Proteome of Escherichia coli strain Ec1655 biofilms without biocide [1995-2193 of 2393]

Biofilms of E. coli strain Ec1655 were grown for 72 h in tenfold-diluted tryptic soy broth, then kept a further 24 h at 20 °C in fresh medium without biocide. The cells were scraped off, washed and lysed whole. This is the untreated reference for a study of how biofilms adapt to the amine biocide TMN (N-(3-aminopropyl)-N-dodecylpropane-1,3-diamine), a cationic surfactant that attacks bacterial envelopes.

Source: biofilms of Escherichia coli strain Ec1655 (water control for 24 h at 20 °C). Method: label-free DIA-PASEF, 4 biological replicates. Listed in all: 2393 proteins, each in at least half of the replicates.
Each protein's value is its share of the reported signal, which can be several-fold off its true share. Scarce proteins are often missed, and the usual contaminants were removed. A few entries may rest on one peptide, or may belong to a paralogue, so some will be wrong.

| symbol | protein name | abundance (ppm) | detected in |
| --- | --- | --- | --- |
| bcsE | Cyclic di-GMP binding protein BcsE | 18 | 4/4 |
| satP | Succinate-acetate/proton symporter SatP | 18 | 2/4 |
| puuB | Gamma-glutamylputrescine oxidoreductase | 18 | 4/4 |
| tcyL | L-cystine transport system permease protein TcyL | 18 | 3/4 |
| sufE | Cysteine desulfuration protein SufE | 18 | 3/4 |
| yejG | Uncharacterized protein YejG | 18 | 3/4 |
| dgcM | Diguanylate cyclase DgcM | 18 | 3/4 |
| decR | DNA-binding transcriptional activator DecR | 18 | 4/4 |
| yqeF | Probable acetyl-CoA acetyltransferase | 18 | 4/4 |
| waaO | Lipopolysaccharide glucosyltransferase WaaO | 18 | 4/4 |
| treR | HTH-type transcriptional regulator TreR | 18 | 4/4 |
| lpxL | Lipid A biosynthesis lauroyltransferase | 18 | 3/4 |
| opgE | Phosphoethanolamine transferase OpgE | 18 | 4/4 |
| bcsG | Cellulose biosynthesis protein BcsG | 18 | 3/4 |
| ydcA | Uncharacterized protein YdcA | 18 | 3/4 |
| kefC | Glutathione-regulated potassium-efflux system protein KefC | 18 | 3/4 |
| mltG | Endolytic murein transglycosylase | 18 | 4/4 |
| ymjA | Uncharacterized protein YmjA | 17 | 4/4 |
| csdA | Cysteine desulfurase CsdA | 17 | 4/4 |
| lhr | Lhr helicase/uracil glycosylase | 17 | 4/4 |
| waaC | Lipopolysaccharide heptosyltransferase 1 | 17 | 3/4 |
| glcF | Glycolate oxidase iron-sulfur subunit | 17 | 4/4 |
| recF | DNA replication and repair protein RecF | 17 | 4/4 |
| intF | Prophage integrase IntF | 17 | 3/4 |
| sapB | Putrescine export system permease protein SapB | 17 | 3/4 |
| ycgV | Probable autotransporter YcgV | 17 | 3/4 |
| zntB | Zinc transport protein ZntB | 17 | 4/4 |
| idi | Isopentenyl-diphosphate Delta-isomerase | 17 | 4/4 |
| plaP | Low-affinity putrescine importer PlaP | 17 | 4/4 |
| lpxB | Lipid-A-disaccharide synthase | 17 | 4/4 |
| anmK | Anhydro-N-acetylmuramic acid kinase | 17 | 4/4 |
| yfiL | Uncharacterized protein YfiL | 17 | 4/4 |
| srkA | Stress response kinase A | 17 | 3/4 |
| pabA | Aminodeoxychorismate synthase component 2 | 17 | 3/4 |
| lysA | Diaminopimelate decarboxylase | 16 | 4/4 |
| ygeR | Uncharacterized lipoprotein YgeR | 16 | 4/4 |
| hycB | Formate hydrogenlyase subunit 2 | 16 | 4/4 |
| yegR | Uncharacterized protein YegR | 16 | 4/4 |
| flhE | Flagellar protein FlhE | 16 | 4/4 |
| maa | Maltose O-acetyltransferase | 16 | 3/4 |
| tusE | Sulfurtransferase TusE | 16 | 4/4 |
| efeB | Deferrochelatase | 16 | 3/4 |
| yihM | Uncharacterized protein YihM | 16 | 4/4 |
| ygeA | Broad specificity amino-acid racemase YgeA | 16 | 4/4 |
| cheB | Protein-glutamate methylesterase/protein-glutamine glutaminase | 16 | 4/4 |
| feoB | Fe(2+) transporter FeoB | 16 | 4/4 |
| amiD | N-acetylmuramoyl-L-alanine amidase AmiD | 16 | 3/4 |
| ybjT | Putative NAD(P)-binding protein YbjT | 16 | 3/4 |
| qseB | Transcriptional regulatory protein QseB | 16 | 4/4 |
| ybfE | Uncharacterized protein YbfE | 16 | 3/4 |
| phoA | Alkaline phosphatase | 16 | 4/4 |
| rnt | Ribonuclease T | 16 | 4/4 |
| yjjV | Uncharacterized metal-dependent hydrolase YjjV | 15 | 4/4 |
| lipB | Octanoyltransferase | 15 | 4/4 |
| dusC | tRNA-dihydrouridine(16) synthase | 15 | 4/4 |
| creA | Protein CreA | 15 | 4/4 |
| fxsA | UPF0716 protein FxsA | 15 | 2/4 |
| gudP | Probable galactarate/D-glucarate transporter GudP | 15 | 4/4 |
| tdk | Thymidine kinase | 15 | 4/4 |
| yhfZ | Uncharacterized protein YhfZ | 15 | 4/4 |
| lsrK | Autoinducer-2 kinase | 15 | 4/4 |
| yfeW | Putative D-alanyl-D-alanine carboxypeptidase | 15 | 4/4 |
| pdxA | 4-hydroxythreonine-4-phosphate dehydrogenase | 15 | 4/4 |
| rdsA | Ribosomal RNA dihydrouridine synthase | 15 | 4/4 |
| nrdG | Anaerobic ribonucleoside-triphosphate reductase-activating protein | 15 | 3/4 |
| dgcE | Probable diguanylate cyclase DgcE | 15 | 4/4 |
| ypdB | Transcriptional regulatory protein YpdB | 15 | 3/4 |
| paaH | 3-hydroxyadipyl-CoA dehydrogenase | 15 | 3/4 |
| yihS | Sulfoquinovose isomerase | 15 | 3/4 |
| pdhR | Pyruvate dehydrogenase complex repressor | 15 | 3/4 |
| gsiA | Glutathione import ATP-binding protein GsiA | 15 | 4/4 |
| tap | Methyl-accepting chemotaxis protein IV | 15 | 4/4 |
| topB | DNA topoisomerase 3 | 15 | 4/4 |
| ubiC | Chorismate pyruvate-lyase | 15 | 4/4 |
| cmoB | tRNA U34 carboxymethyltransferase | 15 | 4/4 |
| livF | High-affinity branched-chain amino acid transport ATP-binding protein LivF | 14 | 4/4 |
| yliI | Aldose sugar dehydrogenase YliI | 14 | 3/4 |
| yjhH | Probable 2-dehydro-3-deoxy-D-pentonate aldolase YjhH | 14 | 4/4 |
| fucI | L-fucose isomerase | 14 | 4/4 |
| lysC | Lysine-sensitive aspartokinase 3 | 14 | 4/4 |
| mdlA | Multidrug resistance-like ATP-binding protein MdlA | 14 | 3/4 |
| menF | Isochorismate synthase MenF | 14 | 4/4 |
| frlR | Probable fructoselysine utilization operon transcriptional repressor | 14 | 4/4 |
| mscM | Miniconductance mechanosensitive channel MscM | 14 | 4/4 |
| fucR | L-fucose operon activator | 14 | 4/4 |
| queA | S-adenosylmethionine:tRNA ribosyltransferase-isomerase | 14 | 4/4 |
| crfC | Clamp-binding protein CrfC | 14 | 4/4 |
| lysP | Lysine-specific permease LysP | 14 | 3/4 |
| rnhB | Ribonuclease HII | 14 | 4/4 |
| ytfR | Galactofuranose transporter ATP-binding protein YtfR | 14 | 4/4 |
| alkB | Alpha-ketoglutarate-dependent dioxygenase AlkB | 14 | 4/4 |
| mrr | Type IV methyl-directed restriction enzyme EcoKMrr | 14 | 4/4 |
| srlE | PTS system glucitol/sorbitol-specific EIIB component | 14 | 4/4 |
| malS | Periplasmic alpha-amylase | 14 | 4/4 |
| garK | Glycerate 2-kinase | 14 | 4/4 |
| inaA | Protein InaA | 14 | 4/4 |
| caiB | L-carnitine CoA-transferase | 14 | 3/4 |
| sfmC | Probable fimbrial chaperone SfmC | 14 | 2/4 |
| dcuB | Anaerobic C4-dicarboxylate transporter DcuB | 14 | 4/4 |
| bcsF | Cellulose biosynthesis protein BcsF | 14 | 3/4 |
| ydjL | Uncharacterized zinc-type alcohol dehydrogenase-like protein YdjL | 14 | 4/4 |
| nei | Endonuclease 8 | 14 | 3/4 |
| entF | Enterobactin synthase component F | 14 | 3/4 |
| dmlA | D-malate dehydrogenase [decarboxylating] | 13 | 3/4 |
| rfaH | Transcription antitermination protein RfaH | 13 | 4/4 |
| fliF | Flagellar M-ring protein | 13 | 4/4 |
| ygaP | Thiosulfate sulfurtransferase YgaP | 13 | 4/4 |
| ybiO | Moderate conductance mechanosensitive channel YbiO | 13 | 3/4 |
| nanM | N-acetylneuraminate epimerase | 13 | 4/4 |
| macB | Macrolide export ATP-binding/permease protein MacB | 13 | 4/4 |
| elyC | Envelope biogenesis factor ElyC | 13 | 4/4 |
| punR | HTH-type transcriptional regulator PunR | 13 | 3/4 |
| bioH | Pimeloyl-[acyl-carrier protein] methyl ester esterase | 13 | 4/4 |
| ulaB | Ascorbate-specific PTS system EIIB component | 13 | 2/4 |
| nemR | HTH-type transcriptional repressor NemR | 13 | 3/4 |
| relB | Antitoxin RelB | 13 | 4/4 |
| lacZ | Beta-galactosidase | 13 | 3/4 |
| xylA | Xylose isomerase | 13 | 3/4 |
| bfd | Bacterioferritin-associated ferredoxin | 13 | 4/4 |
| fdnG | Formate dehydrogenase, nitrate-inducible, major subunit | 13 | 4/4 |
| menE | 2-succinylbenzoate--CoA ligase | 13 | 4/4 |
| evgS | Sensor protein EvgS | 13 | 4/4 |
| mcrB | Type IV methyl-directed restriction enzyme EcoKMcrB subunit | 12 | 4/4 |
| paaK | Phenylacetate-coenzyme A ligase | 12 | 4/4 |
| ydhX | Uncharacterized ferredoxin-like protein YdhX | 12 | 2/4 |
| hcr | NADH oxidoreductase HCR | 12 | 4/4 |
| citT | Citrate/succinate antiporter | 12 | 3/4 |
| pdeA | Probable cyclic di-GMP phosphodiesterase PdeA | 12 | 3/4 |
| cobT | Nicotinate-nucleotide--dimethylbenzimidazole phosphoribosyltransferase | 12 | 4/4 |
| yfjW | Uncharacterized protein YfjW | 12 | 4/4 |
| plsX | Phosphate acyltransferase | 12 | 4/4 |
| rstB | Sensor protein RstB | 12 | 3/4 |
| grxA | Glutaredoxin 1 | 12 | 3/4 |
| yabI | Inner membrane protein YabI | 12 | 3/4 |
| relE | mRNA interferase toxin RelE | 12 | 4/4 |
| yniB | Uncharacterized protein YniB | 12 | 4/4 |
| nadB | L-aspartate oxidase | 12 | 3/4 |
| gcvH | Glycine cleavage system H protein | 12 | 2/4 |
| xdhC | Putative xanthine dehydrogenase iron-sulfur-binding subunit XdhC | 12 | 4/4 |
| yicH | AsmA family protein YicH | 12 | 3/4 |
| argI | Ornithine carbamoyltransferase subunit I | 12 | 3/4 |
| paaG | 1,2-epoxyphenylacetyl-CoA isomerase | 12 | 2/4 |
| flgB | Flagellar basal body rod protein FlgB | 12 | 4/4 |
| dtd | D-aminoacyl-tRNA deacylase | 12 | 2/4 |
| ybhL | Inner membrane protein YbhL | 12 | 2/4 |
| garP | Probable galactarate/D-glucarate transporter GarP | 12 | 2/4 |
| ulaR | HTH-type transcriptional regulator UlaR | 12 | 4/4 |
| ccmE | Cytochrome c-type biogenesis protein CcmE | 12 | 4/4 |
| yfeC | Uncharacterized protein YfeC | 11 | 3/4 |
| yjcZ | Uncharacterized protein YjcZ | 11 | 4/4 |
| yihD | Protein YihD | 11 | 4/4 |
| gnsA | Protein GnsA | 11 | 3/4 |
| pbpG | D-alanyl-D-alanine endopeptidase | 11 | 4/4 |
| znuC | Zinc import ATP-binding protein ZnuC | 11 | 3/4 |
| sstT | Serine/threonine transporter SstT | 11 | 3/4 |
| psuG | Pseudouridine-5'-phosphate glycosidase | 11 | 3/4 |
| mdlB | Multidrug resistance-like ATP-binding protein MdlB | 11 | 4/4 |
| xdhB | Putative xanthine dehydrogenase FAD-binding subunit XdhB | 11 | 3/4 |
| betT | High-affinity choline transport protein | 11 | 2/4 |
| fucU | L-fucose mutarotase | 11 | 3/4 |
| ymgD | Uncharacterized protein YmgD | 11 | 2/4 |
| rph | Truncated inactive ribonuclease PH | 11 | 3/4 |
| cobS | Adenosylcobinamide-GDP ribazoletransferase | 11 | 3/4 |
| ydjJ | Uncharacterized zinc-type alcohol dehydrogenase-like protein YdjJ | 11 | 3/4 |
| hypF | Carbamoyltransferase HypF | 11 | 3/4 |
| yefM | Antitoxin YefM | 11 | 4/4 |
| ubiX | Flavin prenyltransferase UbiX | 11 | 4/4 |
| eutM | Bacterial microcompartment shell protein EutM | 11 | 3/4 |
| dcuS | Sensor histidine kinase DcuS | 11 | 4/4 |
| entE | Enterobactin synthase component E | 11 | 4/4 |
| srlD | Sorbitol-6-phosphate 2-dehydrogenase | 11 | 3/4 |
| ygbI | Uncharacterized HTH-type transcriptional regulator YgbI | 10 | 4/4 |
| yfgG | Protein YfgG | 10 | 4/4 |
| fliI | Flagellum-specific ATP synthase | 10 | 2/4 |
| paaJ | 3-oxoadipyl-CoA/3-oxo-5,6-dehydrosuberyl-CoA thiolase | 10 | 4/4 |
| yohD | Inner membrane protein YohD | 10 | 3/4 |
| fhuC | Iron(3+)-hydroxamate import ATP-binding protein FhuC | 10 | 3/4 |
| fluC | Fluoride-specific ion channel FluC | 10 | 3/4 |
| ygaZ | Inner membrane protein YgaZ | 10 | 3/4 |
| dgcP | Diguanylate cyclase DgcP | 10 | 3/4 |
| mliC | Membrane-bound lysozyme inhibitor of C-type lysozyme | 10 | 3/4 |
| rutR | HTH-type transcriptional regulator RutR | 10 | 3/4 |
| dmlR | HTH-type transcriptional regulator DmlR | 10 | 4/4 |
| rsxC | Ion-translocating oxidoreductase complex subunit C | 10 | 3/4 |
| kdpD | Sensor protein KdpD | 10 | 3/4 |
| btsS | Sensor histidine kinase BtsS | 9.9 | 3/4 |
| tdcC | Threonine/serine transporter TdcC | 9.9 | 3/4 |
| sdaC | Serine transporter SdaC | 9.9 | 4/4 |
| yfhL | Ferredoxin YfhL | 9.8 | 3/4 |
| yqaB | Fructose-1-phosphate phosphatase YqaB | 9.8 | 3/4 |
| ilvB | Acetolactate synthase isozyme 1 large subunit | 9.7 | 3/4 |
| ydcV | Inner membrane ABC transporter permease protein YdcV | 9.6 | 2/4 |
| tilS | tRNA(Ile)-lysidine synthase | 9.6 | 4/4 |
| yagH | Putative beta-xylosidase | 9.6 | 3/4 |
| mutH | DNA mismatch repair protein MutH | 9.6 | 3/4 |
| glrK | Sensor histidine kinase GlrK | 9.6 | 4/4 |
| dinD | DNA damage-inducible protein D | 9.5 | 4/4 |
| ybcK | Uncharacterized protein YbcK | 9.5 | 4/4 |
| yrbL | Uncharacterized protein YrbL | 9.4 | 3/4 |